Title: Danio rerio FACT complex subunit SSRP1 (ssrp1a)

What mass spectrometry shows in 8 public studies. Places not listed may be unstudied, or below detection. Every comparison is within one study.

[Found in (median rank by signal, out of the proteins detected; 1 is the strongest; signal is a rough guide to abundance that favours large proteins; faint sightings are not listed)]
  PAC2 cells — no. 660 of 6400 (1 study)
  sperm — no. 1100 of 4700 (1 study)
  testis — no. 520 of 1100 (1 study)
  embryo — no. 870 of 2700 (2 studies, 580 to 1200)
  larval trunk — no. 1300 of 5700 (1 study)
  larva — no. 1400 of 6000 (1 study)
  endothelial cells — no. 900 of 2000 (1 study)

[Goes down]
  day 14 (stationary phase) vs day 8 (exponential phase) [zebrafish PAC2 embryonic cell line cultured cells]: 1.8× (n=4)
  day 28 (late stationary phase) vs day 4 (early exponential phase) [zebrafish PAC2 embryonic cell line cultured cells]: 3.3× (n=3)
  day 18 (early stationary phase) vs day 7 (mid-exponential phase) [zebrafish PAC2 embryonic cell line cultured cells]: 2.5× (n=3)